Proteins co-purifying with HA-tagged Nur77 in crosslinked mouse RAW264.7 macrophages without LPS (RIME)

Nur77 (gene Nr4a1) is an orphan nuclear receptor and immediate-early gene product that restrains inflammatory gene expression in macrophages; the study attributes this mainly to repression of AP-1 target genes rather than, as previously thought, of NF-κB. Mouse RAW264.7 macrophages carrying a doxycycline-inducible HA-tagged Nur77, or a GFP control construct, were induced with doxycycline, fixed with formaldehyde, and nuclear lysates were immunoprecipitated with an anti-HA antibody (RIME) to capture chromatin-associated partners. The comparison is HA-Nur77 pull-downs against GFP-control pull-downs, neither stimulated with LPS.

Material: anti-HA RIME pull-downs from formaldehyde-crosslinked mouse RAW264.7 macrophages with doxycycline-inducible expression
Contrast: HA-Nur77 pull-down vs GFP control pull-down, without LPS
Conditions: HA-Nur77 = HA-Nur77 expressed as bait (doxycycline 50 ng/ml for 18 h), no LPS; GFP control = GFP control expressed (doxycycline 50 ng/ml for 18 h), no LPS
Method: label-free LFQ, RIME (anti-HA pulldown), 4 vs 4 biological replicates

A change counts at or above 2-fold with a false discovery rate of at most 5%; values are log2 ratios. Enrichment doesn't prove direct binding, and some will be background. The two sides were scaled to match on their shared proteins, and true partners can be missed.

Of 1556 proteins tested, 4 were enriched.

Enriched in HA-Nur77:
Structural maintenance of chromosomes flexible hinge domain-containing protein 1 (Smchd1): +1.7, q=0.007; E3 ubiquitin-protein ligase TRIM33 (Trim33): +1.1, q=0.003.

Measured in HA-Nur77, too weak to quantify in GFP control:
Nuclear receptor subfamily 4immunitygroup A member 1 (NR4A1): 4/4 replicates; AP-2 complex subunit sigma (Ap2s1): 4/4 replicates.

Apart from the Nur77 bait, the enriched proteins include two chromatin regulators: the epigenetic silencing factor SMCHD1 and the E3 ligase TRIM33, which has been linked to repression of inflammatory genes in macrophages. This is an affinity enrichment from an overexpression system, so the list reflects proteins crosslinked near the tagged receptor rather than cellular abundance.